TINAG (Tubulointerstitial nephritis antigen) in Homo sapiens [Q9UJW2]

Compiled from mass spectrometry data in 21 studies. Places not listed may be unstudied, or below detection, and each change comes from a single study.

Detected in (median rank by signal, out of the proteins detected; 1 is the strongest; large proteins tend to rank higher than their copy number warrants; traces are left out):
• kidney tubulointerstitium [rank 200 of 6800 (1 study)]
• kidney tubules [rank 290 of 5000 (1 study)]
• kidney [rank 340 of 3100 (8 studies, middle half 180 to 410)]
• tubulointerstitium [rank 230 of 1300 (1 study)]
• kidney cortex [rank 480 of 4600 (2 studies, 230 to 730)]
• urine [rank 860 of 2200 (3 studies, 230 to 1200)]
• glomerulus [rank 1300 of 2500 (2 studies, 620 to 2100)]
• renal proximal tubular epithelial cells [rank 4200 of 6400 (1 study)]
• renal proximal tubular epithelial cells (Homo sapiens with BK polyomavirus) [rank 4300 of 6400 (1 study)]

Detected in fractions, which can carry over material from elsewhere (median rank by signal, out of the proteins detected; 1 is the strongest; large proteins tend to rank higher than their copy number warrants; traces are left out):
• kidney tubulointerstitium, extracellular matrix-enriched fraction [rank 10 of 1500 (1 study)]
• glomerulus, extracellular matrix-enriched fraction [rank 13 of 1100 (1 study)]
• kidney tubulointerstitium, cellular fraction [rank 230 of 2000 (1 study)]

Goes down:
• chromophobe renal cell carcinoma tumour vs adjacent healthy kidney tissue — adjacent non-tumour kidney tissue from patients with chromophobe renal cell carcinoma — quantified only in healthy kidney (n=10)
• diabetic kidney disease vs non-diseased kidney — formalin-fixed paraffin-embedded kidney explant tissue from humans — 1.7× (n=5)
• CKD stage 5 vs healthy controls — urine of adult people — 4.4× (n=6)